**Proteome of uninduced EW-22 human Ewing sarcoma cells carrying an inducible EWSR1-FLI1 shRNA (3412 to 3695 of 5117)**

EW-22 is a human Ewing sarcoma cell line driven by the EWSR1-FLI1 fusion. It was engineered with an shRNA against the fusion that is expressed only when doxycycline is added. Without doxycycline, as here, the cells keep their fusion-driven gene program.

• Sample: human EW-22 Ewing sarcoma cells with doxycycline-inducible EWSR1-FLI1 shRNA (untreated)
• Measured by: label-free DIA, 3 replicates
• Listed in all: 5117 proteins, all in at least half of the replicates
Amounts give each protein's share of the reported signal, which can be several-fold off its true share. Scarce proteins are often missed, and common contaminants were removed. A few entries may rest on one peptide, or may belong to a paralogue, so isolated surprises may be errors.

| Gene | Protein | Share (ppm) |
| --- | --- | --- |
| RBMXL1 | RNA binding motif protein, X-linked-like-1 | 16 |
| SMG1 | Serine/threonine-protein kinase SMG1 | 16 |
| AK4 | Adenylate kinase 4, mitochondrial | 16 |
| PARVA | Alpha-parvin | 16 |
| SEC24B | Protein transport protein Sec24B | 16 |
| SLC2A1 | Solute carrier family 2, facilitated glucose transporter member 1 | 16 |
| POLE3 | DNA polymerase epsilon subunit 3 | 16 |
| BCR | Breakpoint cluster region protein | 16 |
| RBP1 | Retinol-binding protein 1 | 16 |
| GOLT1B | Vesicle transport protein GOT1B | 16 |
| DPY19L3 | Protein C-mannosyl-transferase DPY19L3 | 16 |
| H3-4 | Histone H3.1t | 16 |
| WDFY4 | WD repeat- and FYVE domain-containing protein 4 | 16 |
| HPF1 | Histone PARylation factor 1 | 16 |
| GNAQ | Guanine nucleotide-binding protein G(q) subunit alpha | 16 |
| UQCR10 | Cytochrome b-c1 complex subunit 9 | 16 |
| HS2ST1 | Heparan sulfate 2-O-sulfotransferase 1 | 16 |
| PPL | Periplakin | 16 |
| VPS25 | Vacuolar protein-sorting-associated protein 25 | 16 |
| ME1 | NADP-dependent malic enzyme | 16 |
| SMNDC1 | Survival of motor neuron-related-splicing factor 30 | 16 |
| ATP5MJ | ATP synthase F(0) complex subunit j, mitochondrial | 16 |
| ERBIN | Erbin | 16 |
| MAB21L4 | Protein mab-21-like 4 | 16 |
| PPP3CA | Protein phosphatase 3 catalytic subunit alpha | 16 |
| USP28 | Ubiquitin carboxyl-terminal hydrolase 28 | 16 |
| CTDSPL2 | CTD small phosphatase-like protein 2 | 16 |
| CHD1 | Chromodomain-helicase-DNA-binding protein 1 | 16 |
| ARRB1 | Beta-arrestin-1 | 16 |
| DMBT1 | Scavenger receptor cysteine-rich domain-containing protein DMBT1 | 16 |
| ABRAXAS2 | BRISC complex subunit Abraxas 2 | 16 |
| RUFY1 | RUN and FYVE domain-containing protein 1 | 16 |
| SULT1E1 | Sulfotransferase 1E1 | 16 |
| SSBP3 | Single-stranded DNA-binding protein 3 | 16 |
| UBQLN4 | Ubiquilin-4 | 16 |
| LEO1 | RNA polymerase-associated protein LEO1 | 16 |
| ZNF385A | Zinc finger protein 385A | 16 |
| SAMD1 | Sterile alpha motif domain-containing protein 1 | 16 |
| EZH2 | Histone-lysine N-methyltransferase EZH2 | 16 |
| COG5 | Conserved oligomeric Golgi complex subunit 5 | 16 |
| UBL5 | Ubiquitin-like protein 5 | 16 |
| NUP210 | Nuclear pore membrane glycoprotein 210 | 16 |
| RNF114 | E3 ubiquitin-protein ligase RNF114 | 16 |
| CHP1 | Calcineurin B homologous protein 1 | 16 |
| VPS11 | Vacuolar protein sorting-associated protein 11 homolog | 16 |
| AATF | Protein AATF | 16 |
| LIN7A | Protein lin-7 homolog A | 15 |
| COX5A | Cytochrome c oxidase subunit 5A, mitochondrial | 15 |
| GPX1 | Glutathione peroxidase 1 | 15 |
| TBC1D8B | TBC1 domain family member 8B | 15 |
| PLCH2 | 1-phosphatidylinositol 4,5-bisphosphate phosphodiesterase eta-2 | 15 |
| POLR1E | DNA-directed RNA polymerase I subunit RPA49 | 15 |
| MYCBP2 | E3 ubiquitin-protein ligase MYCBP2 | 15 |
| NT5C3A | Cytosolic 5'-nucleotidase 3A | 15 |
| RIOK1 | Serine/threonine-protein kinase RIO1 | 15 |
| ABHD14B | Putative protein-lysine deacylase ABHD14B | 15 |
| AMPD3 | AMP deaminase 3 | 15 |
| NUDT4 | Diphosphoinositol polyphosphate phosphohydrolase 2 | 15 |
| FTSJ1 | tRNA (cytidine(32)/guanosine(34)-2'-O)-methyltransferase | 15 |
| MPEG1 | Macrophage-expressed gene 1 protein | 15 |
| TRIM16 | Tripartite motif-containing protein 16 | 15 |
| CARMIL2 | Capping protein, Arp2/3 and myosin-I linker protein 2 | 15 |
| PALB2 | Partner and localizer of BRCA2 | 15 |
| TXNDC17 | Thioredoxin domain-containing protein 17 | 15 |
| VPS33A | Vacuolar protein sorting-associated protein 33A | 15 |
| PRKCD | Protein kinase C delta type | 15 |
| NFIC | Nuclear factor 1 C-type | 15 |
| FBXL18 | F-box/LRR-repeat protein 18 | 15 |
| ARK2N | Protein ARK2N | 15 |
| MEAK7 | MTOR-associated protein MEAK7 | 15 |
| RAB6C | Ras-related protein Rab-6C | 15 |
| S100A8 | Protein S100-A8 | 15 |
| ENY2 | Transcription and mRNA export factor ENY2 | 15 |
| HLA-G | HLA class I histocompatibility antigen, alpha chain G | 15 |
| EIF2D | Eukaryotic translation initiation factor 2D | 15 |
| DPM3 | Dolichol-phosphate mannosyltransferase subunit 3 | 15 |
| FBXO3 | F-box only protein 3 | 15 |
| STK39 | STE20/SPS1-related proline-alanine-rich protein kinase | 15 |
| CD46 | Membrane cofactor protein | 15 |
| GMNN | Geminin | 15 |
| PPAN | Suppressor of SWI4 1 homolog | 15 |
| VPS28 | Vacuolar protein sorting-associated protein 28 homolog | 15 |
| GUSB | Beta-glucuronidase | 15 |
| MIEN1 | Migration and invasion enhancer 1 | 15 |
| GNPDA2 | Glucosamine-6-phosphate deaminase 2 | 15 |
| FLOT2 | Flotillin-2 | 15 |
| ELMO1 | Engulfment and cell motility protein 1 | 15 |
| DHX57 | Putative ATP-dependent RNA helicase DHX57 | 15 |
| NOP53 | Ribosome biogenesis protein NOP53 | 15 |
| GPX4 | Phospholipid hydroperoxide glutathione peroxidase GPX4 | 15 |
| CNOT7 | CCR4-NOT transcription complex subunit 7 | 15 |
| GNPDA1 | Glucosamine-6-phosphate deaminase 1 | 15 |
| BLM | RecQ-like DNA helicase BLM | 15 |
| DAG1 | Dystroglycan 1 | 15 |
| ACOT8 | Acyl-coenzyme A thioesterase 8 | 15 |
| ATP11A | Phospholipid-transporting ATPase IH | 15 |
| KIF21A | Kinesin-like protein KIF21A | 15 |
| MT-ND5 | NADH-ubiquinone oxidoreductase chain 5 | 15 |
| STIM1 | Stromal interaction molecule 1 | 15 |
| MRPL18 | Large ribosomal subunit protein uL18m | 15 |
| RSBN1 | Lysine-specific demethylase 9 | 15 |
| MLH1 | DNA mismatch repair protein Mlh1 | 15 |
| NEK7 | Serine/threonine-protein kinase Nek7 | 15 |
| CCDC28A | Coiled-coil domain-containing protein 28A | 15 |
| ARL6IP5 | PRA1 family protein 3 | 15 |
| VHL | von Hippel-Lindau disease tumor suppressor | 15 |
| PACS1 | Phosphofurin acidic cluster sorting protein 1 | 15 |
| ARGLU1 | Arginine and glutamate-rich protein 1 | 15 |
| MEX3A | RNA-binding protein MEX3A | 15 |
| RSL24D1 | Probable ribosome biogenesis protein RLP24 | 15 |
| DIP2B | Disco-interacting protein 2 homolog B | 15 |
| FSTL1 | Follistatin-related protein 1 | 15 |
| CAND2 | Cullin-associated NEDD8-dissociated protein 2 | 15 |
| HERC5 | E3 ISG15--protein ligase HERC5 | 15 |
| UAP1L1 | UDP-N-acetylhexosamine pyrophosphorylase-like protein 1 | 15 |
| EPDR1 | Mammalian ependymin-related protein 1 | 15 |
| TTI1 | TELO2-interacting protein 1 homolog | 15 |
| ZCCHC17 | Zinc finger CCHC domain-containing protein 17 | 15 |
| CENPK | Centromere protein K | 15 |
| SYNGR2 | Synaptogyrin-2 | 15 |
| CD47 | Leukocyte surface antigen CD47 | 15 |
| PPP1R9B | Neurabin-2 | 14 |
| CD163L1 | Scavenger receptor cysteine-rich type 1 protein M160 | 14 |
| ABHD11 | sn-1-specific diacylglycerol lipase ABHD11 | 14 |
| STX5 | Syntaxin-5 | 14 |
| CCNB1 | G2/mitotic-specific cyclin-B1 | 14 |
| EPHB2 | Ephrin type-B receptor 2 | 14 |
| TOMM7 | Mitochondrial import receptor subunit TOM7 homolog | 14 |
| TXNRD2 | Thioredoxin reductase 2, mitochondrial | 14 |
| ATP5ME | ATP synthase F(0) complex subunit e, mitochondrial | 14 |
| TRMT2A | tRNA (uracil-5-)-methyltransferase homolog A | 14 |
| PIK3CD | Phosphatidylinositol 4,5-bisphosphate 3-kinase catalytic subunit delta isoform | 14 |
| ARHGEF18 | Rho guanine nucleotide exchange factor 18 | 14 |
| TMEM230 | Transmembrane protein 230 | 14 |
| TTC27 | Tetratricopeptide repeat protein 27 | 14 |
| HAL | Histidine ammonia-lyase | 14 |
| DNAJC5 | DnaJ homolog subfamily C member 5 | 14 |
| AGPAT1 | 1-acyl-sn-glycerol-3-phosphate acyltransferase alpha | 14 |
| TNS3 | Tensin-3 | 14 |
| CPPED1 | Serine/threonine-protein phosphatase CPPED1 | 14 |
| PIGS | GPI-anchor transamidase component PIGS | 14 |
| FSAF1 | 40S small subunit processome assembly factor 1 | 14 |
| IMP3 | U3 small nucleolar ribonucleoprotein protein IMP3 | 14 |
| ARFIP1 | Arfaptin-1 | 14 |
| NCOR1 | Nuclear receptor corepressor 1 | 14 |
| XXYLT1 | Xyloside xylosyltransferase 1 | 14 |
| PSME3IP1 | PSME3-interacting protein | 14 |
| NDUFB3 | NADH dehydrogenase [ubiquinone] 1 beta subcomplex subunit 3 | 14 |
| PDK3 | [Pyruvate dehydrogenase (acetyl-transferring)] kinase isozyme 3, mitochondrial | 14 |
| NENF | Neudesin | 14 |
| TBC1D2B | TBC1 domain family member 2B | 14 |
| INTS5 | Integrator complex subunit 5 | 14 |
| LRRFIP1 | Leucine-rich repeat flightless-interacting protein 1 | 14 |
| DUOX1 | Dual oxidase 1 | 14 |
| SREK1 | Splicing regulatory glutamine/lysine-rich protein 1 | 14 |
| BICD2 | Protein bicaudal D homolog 2 | 14 |
| COG1 | Conserved oligomeric Golgi complex subunit 1 | 14 |
| CCNK | Cyclin-K | 14 |
| SPNS1 | Protein spinster homolog 1 | 14 |
| EMC7 | Endoplasmic reticulum membrane protein complex subunit 7 | 14 |
| URB2 | Unhealthy ribosome biogenesis protein 2 homolog | 14 |
| EPN1 | Epsin-1 | 14 |
| BRD2 | Bromodomain-containing protein 2 | 14 |
| ENDOG | Endonuclease G, mitochondrial | 14 |
| RABAC1 | Prenylated Rab acceptor protein 1 | 14 |
| HEBP2 | Heme-binding protein 2 | 14 |
| PIH1D1 | PIH1 domain-containing protein 1 | 14 |
| HMCES | Abasic site processing protein HMCES | 14 |
| THUMPD3 | tRNA (guanine(6)-N(2))-methyltransferase THUMP3 | 14 |
| P3H2 | Prolyl 3-hydroxylase 2 | 14 |
| EEFSEC | Selenocysteine-specific elongation factor | 14 |
| TRAPPC8 | Trafficking protein particle complex subunit 8 | 14 |
| GTF2E2 | Transcription initiation factor IIE subunit beta | 14 |
| ISOC1 | Isochorismatase domain-containing protein 1 | 14 |
| NOTCH2 | Neurogenic locus notch homolog protein 2 | 14 |
| COQ9 | Ubiquinone biosynthesis protein COQ9, mitochondrial | 14 |
| TRERF1 | Transcriptional-regulating factor 1 | 13 |
| PML | Protein PML | 13 |
| SETX | Probable helicase senataxin | 13 |
| MAPK9 | Mitogen-activated protein kinase 9 | 13 |
| TMEM65 | Transmembrane protein 65 | 13 |
| CACNA2D1 | Voltage-dependent calcium channel subunit alpha-2/delta-1 | 13 |
| B2M | Beta-2-microglobulin | 13 |
| GLTP | Glycolipid transfer protein | 13 |
| TRABD | TraB domain-containing protein | 13 |
| YY1 | Transcriptional repressor protein YY1 | 13 |
| PRC1 | Protein regulator of cytokinesis 1 | 13 |
| PTPN2 | Tyrosine-protein phosphatase non-receptor type 2 | 13 |
| TIMM21 | Mitochondrial import inner membrane translocase subunit Tim21 | 13 |
| SIRT5 | NAD-dependent protein deacylase sirtuin-5, mitochondrial | 13 |
| COQ5 | 2-methoxy-6-polyprenyl-1,4-benzoquinol methylase, mitochondrial | 13 |
| NACC1 | Nucleus accumbens-associated protein 1 | 13 |
| NFKB1 | Nuclear factor NF-kappa-B p105 subunit | 13 |
| CP | Ceruloplasmin | 13 |
| PARG | Poly(ADP-ribose) glycohydrolase | 13 |
| MRPS25 | Small ribosomal subunit protein mS25 | 13 |
| GTPBP10 | GTP-binding protein 10 | 13 |
| DLGAP5 | Disks large-associated protein 5 | 13 |
| CDC34 | Ubiquitin-conjugating enzyme E2 R1 | 13 |
| HEATR6 | HEAT repeat-containing protein 6 | 13 |
| GOLGA5 | Golgin subfamily A member 5 | 13 |
| YTHDF1 | YTH domain-containing family protein 1 | 13 |
| COQ8B | Atypical kinase COQ8B, mitochondrial | 13 |
| TARS2 | Threonine--tRNA ligase, mitochondrial | 13 |
| GGA2 | ADP-ribosylation factor-binding protein GGA2 | 13 |
| ALG6 | Dolichyl pyrophosphate Man9GlcNAc2 alpha-1,3-glucosyltransferase | 13 |
| CPSF4 | Cleavage and polyadenylation specificity factor subunit 4 | 13 |
| UBE2G1 | Ubiquitin-conjugating enzyme E2 G1 | 13 |
| FHIP2A | FHF complex subunit HOOK interacting protein 2A | 13 |
| TOM1 | Target of Myb1 membrane trafficking protein | 13 |
| PLEKHA2 | Pleckstrin homology domain-containing family A member 2 | 13 |
| FRG1 | Protein FRG1 | 13 |
| SCAMP1 | Secretory carrier-associated membrane protein 1 | 13 |
| TRIM24 | Transcription intermediary factor 1-alpha | 13 |
| RAP2C | Ras-related protein Rap-2c | 13 |
| NOP16 | Nucleolar protein 16 | 13 |
| XRCC1 | DNA repair protein XRCC1 | 13 |
| PTPRB | Receptor-type tyrosine-protein phosphatase beta | 13 |
| SCPEP1 | Retinoid-inducible serine carboxypeptidase | 13 |
| GHITM | Growth hormone-inducible transmembrane protein | 13 |
| FAM76A | Protein FAM76A | 13 |
| GOLM1 | Golgi membrane protein 1 | 13 |
| CEPT1 | Choline/ethanolaminephosphotransferase 1 | 13 |
| DMAP1 | DNA methyltransferase 1-associated protein 1 | 13 |
| DLG3 | Disks large homolog 3 | 13 |
| WDR6 | tRNA (34-2'-O)-methyltransferase regulator WDR6 | 13 |
| MT-ATP8 | ATP synthase F(0) complex subunit 8 | 13 |
| TIGAR | Fructose-2,6-bisphosphatase TIGAR | 13 |
| NME7 | Nucleoside diphosphate kinase homolog 7 | 13 |
| PIR | Pirin | 13 |
| RPS6KA1 | Ribosomal protein S6 kinase alpha-1 | 13 |
| MIOS | GATOR2 complex protein MIOS | 13 |
| TMEM11 | Transmembrane protein 11, mitochondrial | 13 |
| ACSS2 | Acetyl-coenzyme A synthetase, cytoplasmic | 13 |
| TMED3 | Transmembrane emp24 domain-containing protein 3 | 13 |
| RGS9 | Regulator of G-protein signaling 9 | 13 |
| ATG16L1 | Autophagy-related protein 16-1 | 13 |
| GCA | Grancalcin | 13 |
| MAPKAPK2 | MAP kinase-activated protein kinase 2 | 13 |
| RABEPK | Rab9 effector protein with kelch motifs | 13 |
| RRAS2 | Ras-related protein R-Ras2 | 13 |
| CLTCL1 | Clathrin heavy chain 2 | 13 |
| AGO1 | Protein argonaute-1 | 13 |
| ADAM9 | Disintegrin and metalloproteinase domain-containing protein 9 | 13 |
| PON2 | Serum paraoxonase/arylesterase 2 | 13 |
| SH3PXD2A | SH3 and PX domain-containing protein 2A | 13 |
| PRSS8 | Prostasin | 13 |
| TRIM71 | E3 ubiquitin-protein ligase TRIM71 | 13 |
| INPP5B | Type II inositol 1,4,5-trisphosphate 5-phosphatase | 13 |
| ABRACL | Costars family protein ABRACL | 13 |
| MRPL48 | Large ribosomal subunit protein mL48 | 13 |
| TONSL | Tonsoku-like protein | 13 |
| PPIL3 | Peptidyl-prolyl cis-trans isomerase-like 3 | 13 |
| LNPEP | Leucyl-cystinyl aminopeptidase | 12 |
| POLR3F | DNA-directed RNA polymerase III subunit RPC6 | 12 |
| SRPK2 | SRSF protein kinase 2 | 12 |
| AGPAT3 | 1-acyl-sn-glycerol-3-phosphate acyltransferase gamma | 12 |
| RIDA | 2-iminobutanoate/2-iminopropanoate deaminase | 12 |
| TMEM192 | Transmembrane protein 192 | 12 |
| SLC35B2 | Adenosine 3'-phospho 5'-phosphosulfate transporter 1 | 12 |
| WDR91 | WD repeat-containing protein 91 | 12 |
| EIF1AX | Eukaryotic translation initiation factor 1A, X-chromosomal | 12 |
| PHACTR4 | Phosphatase and actin regulator 4 | 12 |
| MRPL55 | Large ribosomal subunit protein mL55 | 12 |
| SMPD4 | Sphingomyelin phosphodiesterase 4 | 12 |
| NDUFS5 | NADH dehydrogenase [ubiquinone] iron-sulfur protein 5 | 12 |
| STX4 | Syntaxin-4 | 12 |
| TPX2 | Targeting protein for Xklp2 | 12 |
| EXOC6 | Exocyst complex component 6 | 12 |
| HLTF | Helicase-like transcription factor | 12 |
| ZFYVE1 | Zinc finger FYVE domain-containing protein 1 | 12 |
| SCN7A | Sodium channel protein type 7 subunit alpha | 12 |
| SERINC1 | Serine incorporator 1 | 12 |
| ZC3H7B | Zinc finger CCCH domain-containing protein 7B | 12 |
| PRKD2 | Serine/threonine-protein kinase D2 | 12 |
| PAXX | Protein PAXX | 12 |
| RPUSD2 | Pseudouridylate synthase RPUSD2 | 12 |
| VPS50 | Syndetin | 12 |
| AS3MT | Arsenite methyltransferase | 12 |
| DCP1A | mRNA-decapping enzyme 1A | 12 |
| CHMP6 | Charged multivesicular body protein 6 | 12 |
| SNAP23 | Synaptosomal-associated protein 23 | 12 |
| LAGE3 | EKC/KEOPS complex subunit LAGE3 | 12 |
| MMP14 | Matrix metalloproteinase-14 | 12 |